## Homo sapiens ADAMDEC1 ADAM DEC1

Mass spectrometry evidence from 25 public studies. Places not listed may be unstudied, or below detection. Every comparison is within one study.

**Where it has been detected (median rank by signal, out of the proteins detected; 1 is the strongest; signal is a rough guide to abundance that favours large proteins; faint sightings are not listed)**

- blood plasma	no. 350 of 840 (3 studies, 280 to 460)
- feces	no. 340 of 610 (1 study)
- carotid atherosclerotic plaque	no. 1000 of 4400 (1 study)
- cerebrospinal fluid	no. 860 of 1600 (3 studies, 440 to 1100)
- urine	no. 930 of 1500 (3 studies, 580 to 1300)
- hTERT RPE-1 cells	no. 1700 of 3800 (1 study)
- platelets	no. 2200 of 3500 (3 studies, 1600 to 2700)
- monocyte-derived macrophages	no. 2600 of 5000 (2 studies, 2100 to 3200)
- liver metastasis	no. 3200 of 7000 (1 study)
- aortic valve	no. 2600 of 3800 (1 study)
- pleura	no. 3300 of 5500 (1 study)
- peripheral blood mononuclear cells	no. 4000 of 6600 (1 study)
- colorectal tumor	no. 5400 of 10000 (1 study)
- colon goblet cells	no. 4500 of 6800 (1 study)
- microglia	no. 5000 of 7200 (1 study)

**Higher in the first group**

- in vitro polarized macrophages derived from blood monocytes of healthy donors; M1 polarization (LPS + IFN-gamma) vs M2 polarization (IL-4 + IL-13): quantified only in M1 macrophages (n=3)
- urine of adult people; CKD stage 5 vs healthy controls: 2.6-fold (n=6)